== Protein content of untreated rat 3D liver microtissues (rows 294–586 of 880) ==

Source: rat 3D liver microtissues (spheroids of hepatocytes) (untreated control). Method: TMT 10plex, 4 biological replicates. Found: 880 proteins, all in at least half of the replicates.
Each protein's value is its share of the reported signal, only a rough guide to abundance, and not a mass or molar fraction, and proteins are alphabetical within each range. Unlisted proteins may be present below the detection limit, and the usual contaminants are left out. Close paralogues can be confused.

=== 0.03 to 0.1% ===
  A2m, Alpha-2-macroglobulin [P06238]
  Aadac, Arylacetamide deacetylase [Q5I0N0]
  Abcd3, ATP-binding cassette sub-family D member 3 [P16970]
  Acad11, Acyl-CoA dehydrogenase family member 11 [B3DMA2]
  Acad9, Complex I assembly factor ACAD9, mitochondrial [B1WC61]
  Acot13, Acyl-CoA thioesterase 13 [D3ZA93]
  Acox1, Peroxisomal acyl-coenzyme A oxidase 1 [P07872]
  Acsl5, Long-chain-fatty-acid--CoA ligase 5 [F1LPB3]
  Actn1, Alpha-actinin-1 [Q6T487]
  Adk, Adenosine kinase [A0A0G2K6X9]
  Ahsg, Alpha-2-HS-glycoprotein [F1LM19]
  Ak3, GTP:AMP phosphotransferase AK3, mitochondrial [Q6P2A5]
  Ak4, Adenylate kinase 4, mitochondrial [Q9WUS0]
  Akr7a3, Aldo-keto reductase family 7 member A3 [P38918]
  Aldh1b1, Aldehyde dehydrogenase X, mitochondrial [G3V7I5]
  Aldoa, Fructose-bisphosphate aldolase A [P05065]
  Amacr, Alpha-methylacyl-CoA racemase [Q7TP08]
  Anxa7, Annexin [Q6IRJ7]
  Ap2b1, AP complex subunit beta [Q3ZB97]
  Apoa4, Apolipoprotein A-IV [P02651]
  Aprt, Adenine phosphoribosyltransferase [P36972]
  Atp2a2, Sarcoplasmic/endoplasmic reticulum calcium ATPase 2 [P11507]
  Atp5mg, ATP synthase F(0) complex subunit g, mitochondrial [Q6PDU7]
  C4bpa, C4b-binding protein alpha chain [Q5M891]
  Calm3, Calmodulin-3 [P0DP31]
  Capzb, F-actin-capping protein subunit beta [A0A0G2JYB1]
  Cct2, T-complex protein 1 subunit beta [Q5XIM9]
  Cct4, T-complex protein 1 subunit delta [Q7TPB1]
  Cct5, T-complex protein 1 subunit epsilon [Q68FQ0]
  Cct6a, Chaperonin containing Tcp1, subunit 6A (Zeta 1) [Q3MHS9]
  Cct7, T-complex protein 1 subunit eta [D4AC23]
  Cdc37, Hsp90 co-chaperone Cdc37 [Q63692]
  Cfh, Complement inhibitory factor H [Q91YB6]
  Cisd1, CDGSH iron-sulfur domain-containing protein 1 [B0K020]
  Cmbl, Carboxymethylenebutenolidase homolog [Q7TP52]
  Copa, Coatomer subunit alpha [B5DFK1]
  Cox5a, Cytochrome c oxidase subunit 5A, mitochondrial [P11240]
  Cox6c2, Cytochrome c oxidase subunit 6C-2 [P11951]
  Cp, Ceruloplasmin [A0A0G2K9I6]
  Cpt1a, Carnitine O-palmitoyltransferase 1, liver isoform [P32198]
  Cpt2, Carnitine O-palmitoyltransferase 2, mitochondrial [G3V7N5]
  Ctnnb1, Catenin (Cadherin associated protein), beta 1, isoform CRA_a [A0A0G2JT93]
  Ctsd, Cathepsin D [P24268]
  Cttn, Cortactin, isoform CRA_c [D3ZGE6]
  Cyb5a, Cytochrome b5 [P00173]
  Cyc1, Cytochrome c-1 [D3ZFQ8]
  Cyp27a1, RCG24013, isoform CRA_a [A0A0H2UHN7]
  Cyp2a3, Cytochrome P450 2A3 [A0A0G2JTZ5]
  Cyp2b3, Cytochrome P450 2B3 [P13107]
  Cyp4a14, Cytochrome P450 4A14 [P20817]
  D3ZJD3, Uncharacterized protein
  Dap, Death-associated protein 1 [Q9QX67]
  Ddx3x, DEAD-box helicase 3, X-linked [A0A0G2K719]
  Dhcr7, 7-dehydrocholesterol reductase [Q9Z2Z8]
  Dhrs4, Dehydrogenase/reductase SDR family member 4 [Q8VID1]
  Dlat, Dihydrolipoyllysine-residue acetyltransferase component of pyruvate dehydrogenase complex, mitochondrial [P08461]
  Dpp4, Dipeptidyl peptidase 4 [A0A0G2K238]
  Dstn, Destrin [Q7M0E3]
  Ech1, Delta(3,5)-Delta(2,4)-dienoyl-CoA isomerase, mitochondrial [Q62651]
  Echdc2, Enoyl CoA hydratase domain-containing 2 [D3ZIL6]
  Echdc3, Enoyl-CoA hydratase domain-containing protein 3, mitochondrial [Q3MIE0]
  Eci3, Enoyl-CoA delta isomerase 2, mitochondrial [A0A0G2K277]
  Eef1b2, Elongation factor 1-beta [A6IPG1]
  Eif2s3y, Eukaryotic translation initiation factor 2 subunit 3, Y-linked [C9WPN6]
  Eif4g1, Eukaryotic translation initiation factor 4 gamma, 1 [D3ZU13]
  Eif4h, Eukaryotic translation initiation factor 4H [Q5XI72]
  Erp29, Endoplasmic reticulum resident protein 29 [P52555]
  Erp44 [Q5VLR5]
  Fbp1, Fructose-1,6-bisphosphatase 1 [F1LRT1]
  Fkbp11, Peptidylprolyl isomerase [G3V7V5]
  Fmo5, Flavin-containing monooxygenase 5 [Q8K4C0]
  Gbe1, Gbe1 protein [Q5EB55]
  Gda, Guanine deaminase [Q9JKB7]
  Glrx3, Glutaredoxin-3 [Q9JLZ1]
  Glyatl1, Glycine-N-acyltransferase-like 1 [B1H250]
  Glyctk, Glycerate kinase [Q0VGK3]
  Gpd1l, Glycerol-3-phosphate dehydrogenase [D3ZAP9]
  Gpx1, Glutathione peroxidase 1 [P04041]
  Gss, Glutathione synthetase [P46413]
  Gsta4, Glutathione S-transferase alpha 4 [A9UMW1]
  H2afv, Histone H2A [D4AEC0]
  Hao1, 2-Hydroxyacid oxidase 1 [B0BNF9]
  Hdgf, Hepatoma-derived growth factor [F1LPC7]
  Hist1h1c, Histone cluster 1 H1 family member c [A0A0G2K654]
  Hnrnpc, Heterogeneous nuclear ribonucleoprotein C, isoform CRA_a [A0A0G2JXW4]
  Hnrnpd, Heterogeneous nuclear ribonucleoprotein D0 [Q9JJ54]
  Hpd, 4-hydroxyphenylpyruvate dioxygenase [P32755]
  Hyou1, Hypoxia up-regulated protein 1 [Q63617]
  Iah1, Hypertrophic agonist responsive protein B64, isoform CRA_b [B5DER3]
  Immt, MICOS complex subunit MIC60 [A0A0G2JVH4]
  Iqgap2, IQ motif-containing GTPase-activating protein 2 [F1LW74]
  Kyat3, Kynurenine--oxoglutarate transaminase 3 [Q58FK9]
  Lactb, Lactamase, beta [D3ZFJ6]
  Lamp1, Lysosome-associated membrane glycoprotein 1 [P14562]
  Lamp2, Lysosome-associated membrane glycoprotein 2 [P17046]
  Lman1, Protein ERGIC-53 [A0A0G2JXC1]
  LOC100359505, 40S ribosomal protein S21 [D3ZSE0]
  LOC100360647, 40S ribosomal protein S30 [Q5BJN7]
  LOC100361547, Cytochrome P450, family 2, subfamily c, polypeptide 7-like [D4A253]
  LOC100909878, 40S ribosomal protein S15a-like [D3ZLL8]
  LOC100911295, High-mobility group nucleosome binding domain 1 [Q5U1W8]
  LOC103689965, Complement C4-like [A0A0G2JW12]
  LOC297568, Murinoglobulin-1 [A0A0G2K926]
  Lonp1, Lon protease homolog, mitochondrial [Q924S5]
  Manf, Mesencephalic astrocyte-derived neurotrophic factor [P0C5H9]
  Maob, Amine oxidase [flavin-containing] B [P19643]
  Map4, Microtubule-associated protein [A0A0G2JW88]
  Mdh1, Malate dehydrogenase, cytoplasmic [O88989]
  Mgst1, Microsomal glutathione S-transferase 1 [P08011]
  Mvp, Major vault protein [A0A140TAE0]
  Mydgf, Myeloid-derived growth factor [M0R3V4]
  Myl6, Myl6 protein [B2GV99]
  Nadk2, NAD kinase 2, mitochondrial [A0A096MKG5]
  Nars, Asparaginyl-tRNA synthetase [F1LPV0]
  Ndufa4, NDUFA4, mitochondrial complex-associated [B2RZD6]
  Ndufa5, NADH dehydrogenase [ubiquinone] 1 alpha subcomplex subunit 5 [Q63362]
  Ndufs1, NADH-ubiquinone oxidoreductase 75 kDa subunit, mitochondrial [Q66HF1]
  Nipsnap1, 4-nitrophenylphosphatase domain and non-neuronal SNAP25-like protein homolog 1 (C. elegans), isoform CRA_b [G3V728]
  Park7, Parkinson disease protein 7 homolog [O88767]
  Pck2, Pck2 protein [B2RYG2]
  Pdcd6ip, Programmed cell death 6-interacting protein [A0A140TAA4]
  Pdlim1, PDZ and LIM domain protein 1 [P52944]
  Pgm1, Pgm1 protein [A1A5L2]
  Phgdh, D-3-phosphoglycerate dehydrogenase [O08651]
  Phyh, Phytanoyl-CoA dioxygenase, peroxisomal [P57093]
  Pklr, Pyruvate kinase PKLR [P12928]
  Plec, Plectin [Q6S3A0]
  Plin2, Perilipin [Q5U2U5]
  Pon3, Serum paraoxonase/lactonase 3 [Q68FP2]
  Ppp2r1a, Protein phosphatase 2 (Formerly 2A), regulatory subunit A (PR 65), alpha isoform, isoform CRA_a [Q5XI34]
  pRM10, Nucleic acid binding factor pRM10 [Q9Z0U8]
  Prodh2, Proline dehydrogenase [B0BNG1]
  Psmc1, 26S proteasome regulatory subunit 4 [P62193]
  Psmc2, 26S proteasome regulatory subunit 7 [G3V7L6]
  Psmd14, Proteasome (Prosome, macropain) 26S subunit, non-ATPase, 14 [Q4V8E2]
  Q31256, MHC class I RT1.Au heavy chain
  Q7TP61, Ab2-076
  Rac1, Ras-related C3 botulinum toxin substrate 1 [Q6RUV5]
  Rad23b, UV excision repair protein RAD23 homolog B [Q4KMA2]
  Rbp1, Retinol-binding protein 1 [P02696]
  Rdx, Radixin [Q5PQK5]
  Reep6, Receptor expression-enhancing protein 6 [Q5XI60]
  RGD1309350, 5-hydroxyisourate hydrolase [D3ZCS9]
  RGD1559459, UDP-glucuronosyltransferase [F1LTB8]
  Rgn, Regucalcin [Q03336]
  Rhoa, Transforming protein RhoA [P61589]
  Rnh1, Ribonuclease inhibitor [A0A0G2K9E0]
  Rpl12, RCG45615, isoform CRA_a [B2RYU2]
  Rpl17, 60S ribosomal protein L17 [F1LZX7]
  Rpl21l3, Large ribosomal subunit protein eL21 [D3ZEK2]
  Rpl23, Large ribosomal subunit protein uL14 [P62832]
  Rpl27, Large ribosomal subunit protein eL27 [P61354]
  Rpl32, Large ribosomal subunit protein eL32 [P62912]
  Rpl35al5, Large ribosomal subunit protein eL33 [D3ZZN4]
  Rpl37-ps1, Ribosomal protein L37 [D4A7Z2]
  Rpl9, Large ribosomal subunit protein uL6 [P17077]
  Rps10, Small ribosomal subunit protein eS10 [P63326]
  Rps13, Small ribosomal subunit protein uS15 [P62278]
  Rps14, Small ribosomal subunit protein uS11 [P13471]
  Rps18, Small ribosomal subunit protein uS13 [P62271]
  Rps20l1, Small ribosomal subunit protein uS10 [A0A0G2K6L6]
  Rps25, Small ribosomal subunit protein eS25 [P62853]
  Rps28, Small ribosomal subunit protein eS28 [P62859]
  Rps5, 40S ribosomal protein S5 [B0BN81]
  Rps8, Small ribosomal subunit protein eS8 [P62243]
  Sdha, Succinate dehydrogenase [ubiquinone] flavoprotein subunit, mitochondrial [Q920L2]
  Sec31a, Protein transport protein Sec31A [G3V699]
  Selenbp1, Methanethiol oxidase [F1LRJ9]
  Septin2, Septin-2 [Q91Y81]
  Serpina1, Alpha-1-antiproteinase [A0A0G2JZ73]
  Serpinc1, Serine (Or cysteine) peptidase inhibitor, clade C (Antithrombin), member 1 [Q5M7T5]
  Sfpq, Splicing factor proline/glutamine rich (Polypyrimidine tract binding protein associated) [Q4KM71]
  Sfxn1, Sideroflexin-1 [Q63965]
  Shmt2, Serine hydroxymethyltransferase [Q5U3Z7]
  Slc25a10, Mitochondrial dicarboxylate carrier [O89035]
  Slc37a4, Solute carrier family 37 member 4 [A0A0G2JTY3]
  Snd1, Staphylococcal nuclease domain-containing protein 1 [Q66X93]
  Sorbs2, Sorbin and SH3 domain-containing protein 2 [F1LPM3]
  Srd5a1, 3-oxo-5-alpha-steroid 4-dehydrogenase 1 [P24008]
  Srsf2, Serine/arginine-rich splicing factor 2 [Q6PDU1]
  Ssr1, Translocon-associated protein subunit alpha [A0A0G2JXS8]
  Stoml2, Stomatin-like protein 2, mitochondrial [Q4FZT0]
  Stt3b, RCG25591, isoform CRA_a [B2RYD7]
  Sucla2, Succinate--CoA ligase [F1LM47]
  Sult1b1, Sulfotransferase 1B1 [P52847]
  Sult2a1, Sulfotransferase 2A1 [P15709]
  Taf15, TATA-box-binding protein-associated factor 15 [B2RYG5]
  Tmed10, Transmembrane emp24 domain-containing protein 10 [Q63584]
  Tmt1b, Thiol S-methyltransferase TMT1B [Q562C4]
  Tubb2a, Tubulin beta-2A chain [P85108]
  Tubb5, Tubulin beta-5 chain [P69897]
  Uba1, Ubiquitin-like modifier-activating enzyme 1 [Q5U300]
  Ugp2, UTP--glucose-1-phosphate uridylyltransferase [Q4V8I9]
  Uqcrb, Cytochrome b-c1 complex subunit 7 [B2RYS2]
  Vapa, Vesicle-associated membrane protein-associated protein A [A0A0G2K8E6]
  Vdac3, Voltage-dependent anion-selective channel protein 3 [A0A0G2JSR0]
  Ybx1, Nuclease-sensitive element-binding protein 1 [Q3ZAV2]
  Ywhae, 14-3-3 protein epsilon [P62260]
  Ywhah, 14-3-3 protein eta [P68511]

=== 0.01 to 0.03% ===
  Aadat, Kynurenine/alpha-aminoadipate aminotransferase, mitochondrial [Q64602]
  Abat, 4-aminobutyrate aminotransferase, mitochondrial [P50554]
  Acadsb, Short/branched chain-specific acyl-CoA dehydrogenase, mitochondrial [A0A0A0MY00]
  Acox3, Acyl-coenzyme A oxidase [F1M9A7]
  Acp1, Low molecular weight phosphotyrosine protein phosphatase [Z4YNF4]
  Actr3, Actin-related protein 3 [A0A0G2K1C0]
  Afg3l2, AFG3-like matrix AAA peptidase subunit 2 [F1LN92]
  Anp32b, Acidic leucine-rich nuclear phosphoprotein 32 family member B [Q9EST6]
  Arpc4, Actin-related protein 2/3 complex subunit 4 [B2RZ72]
  Atl3, Atlastin-3 [Q0ZHH6]
  Atp5pf, ATP synthase peripheral stalk subunit F6, mitochondrial [P21571]
  Auh, Methylglutaconyl-CoA hydratase, mitochondrial [F1LU71]
  Bckdha, 2-oxoisovalerate dehydrogenase subunit alpha [F7EV94]
  C9, Complement component C9 [F7F389]
  Calu, Calumenin [G3V6S3]
  COX2, Cytochrome c oxidase subunit 2 [A0A097PE04]
  Cox6b1, Cytochrome c oxidase subunit [D3ZD09]
  Csde1, Cold shock domain-containing protein E1 [P18395]
  Cyp4f1, Cytochrome P450 4F1 [P33274]
  Dars1, Aspartate--tRNA ligase, cytoplasmic [P15178]
  Ddx1, ATP-dependent RNA helicase DDX1 [Q641Y8]
  Ddx5, DEAD (Asp-Glu-Ala-Asp) box polypeptide 5 [Q6AYI1]
  Ehd1, EH domain-containing protein 1 [Q641Z6]
  Fahd2a, Oxaloacetate tautomerase Fahd2a, mitochondrial [B2RYW9]
  Fus, FUS RNA-binding protein [Q5PQK2]
  Glul, Glutamine synthetase [P09606]
  Gm2a, GM2 ganglioside activator [Q6IN37]
  Gpi, Glucose-6-phosphate isomerase [Q6P6V0]
  Gps1, COP9 signalosome complex subunit 1 [A0A0G2JT06]
  Gstz1, Maleylacetoacetate isomerase [P57113]
  H1-0, Histone H1.0 [P43278]
  Krt20, Keratin, type I cytoskeletal 20 [P25030]
  Ktn1, Kinectin 1 [D4A4Z9]
  Lbp, Lipopolysaccharide-binding protein [Q3MID7]
  Lman2, Lectin, mannose-binding 2 [B0BNG3]
  LOC100363469, 40S ribosomal protein S24 [D4ACJ1]
  LOC103692171, Glucosidase 1 [A0A0G2K8S6]
  LOC681410, Heterogeneous nuclear ribonucleoprotein A0 [F1M3H8]
  Mlec, Unc-119 lipid-binding chaperone B [A0A0G2K121]
  Mpc2, Mitochondrial pyruvate carrier 2 [P38718]
  Mthfd1, C-1-tetrahydrofolate synthase, cytoplasmic [G3V6S5]
  Myh14, Myosin heavy chain 14 [F1LNF0]
  Naca, Nascent polypeptide-associated complex subunit alpha [M0R9L0]
  Ndufa2, NADH dehydrogenase [ubiquinone] 1 alpha subcomplex subunit 2 [D3ZS58]
  Ndufb10, NADH:ubiquinone oxidoreductase subunit B10 [D4A0T0]
  Ndufs8, NADH dehydrogenase (Ubiquinone) Fe-S protein 8 (Predicted), isoform CRA_a [B0BNE6]
  Nin, Ninein [D4A1J7]
  Nipsnap3b, Nipsnap homolog 3A (C. elegans) [Q5M949]
  Nudc, Nuclear migration protein nudC [Q63525]
  Opa1, Dynamin-like GTPase OPA1, mitochondrial [Q2TA68]
  P56571, ES1 protein homolog, mitochondrial
  Parp3 [Q5U2U3]
  Pdha1, Pyruvate dehydrogenase E1 component subunit alpha [A0A0G2JW90]
  Pgam1, Phosphoglycerate mutase 1 [P25113]
  Pkm, Pyruvate kinase PKM [P11980]
  Pon2, Serum paraoxonase/arylesterase 2 [Q6AXM8]
  Psma1, Proteasome subunit alpha type-1 [P18420]
  Psma7, Proteasome subunit alpha type [A0A0G2K0W9]
  Psmb1, Proteasome subunit beta type-1 [P18421]
  Psmb4, Proteasome subunit beta type-4 [P34067]
  Psmc3, 26S proteasome regulatory subunit 6A [Q6P6U2]
  Psmd2, 26S proteasome non-ATPase regulatory subunit 2 [Q4FZT9]
  Psmd3, Proteasome (Prosome, macropain) 26S subunit, non-ATPase, 3 [Q5U2S7]
  Psme2, Proteasome activator complex subunit 2 [Q63798]
  Ptgr1, Prostaglandin reductase 1 [P97584]
  Qdpr, Dihydropteridine reductase [P11348]
  Rab11b, Ras-related protein Rab-11B [O35509]
  Rab7a, Ras-related protein Rab-7a [P09527]
  Rpl18, 60S ribosomal protein L18 [A0A0H2UHS7]
  Rpl19, Large ribosomal subunit protein eL19 [P84100]
  Rps12, Small ribosomal subunit protein eS12 [P63324]
  Rtcb, RNA-splicing ligase RtcB homolog [Q6AYT3]
  Rtn4, Reticulon [F1LQN3]
  Scarb2, Lysosome membrane protein 2 [P27615]
  Sec14l4, SEC14-like protein 3 [D3ZUU8]
  Shmt1, Serine hydroxymethyltransferase [Q6TXG7]
  Slc67a1, Solute carrier family 22 member 18 [Q6AY78]
  Srsf1, RCG34610, isoform CRA_c [D4A9L2]
  Stip1, Stress-induced-phosphoprotein 1 [O35814]
  Tars, Threonine--tRNA ligase, cytoplasmic [A0A0G2K9V6]
  Thrap3, Thyroid hormone receptor-associated protein 3 [Q5M7V8]
  Tm9sf3, Transmembrane 9 superfamily member [D3ZUD8]
  Tmed7, Transmembrane emp24 domain-containing protein 7 [D3ZTX0]
  Tomm20, Mitochondrial import receptor subunit TOM20 homolog [Q62760]
  Tpm1, Tropomyosin 1, alpha, isoform CRA_p [A0A0G2JSQ4]
  Txndc12, Txndc12 protein [B0BN97]
  Uggt1, UDP-glucose:glycoprotein glucosyltransferase 1 [Q9JLA3]
  Ugt2b17, UDP-glucuronosyltransferase 2B17 [A0A0G2JUD3]
  Ugt2b37, UDP-glucuronosyltransferase [F1M7N8]
  Uroc1, Urocanate hydratase 1 [D3ZIC2]
  Usp5, Ubiquitin carboxyl-terminal hydrolase [D3ZVQ0]
  Yars, Tyrosine--tRNA ligase [A0A0H2UHG0]
  Ywhaz, 14-3-3 protein zeta/delta [A0A0G2JV65]
  Zyx, Zyxin [D4A7U1]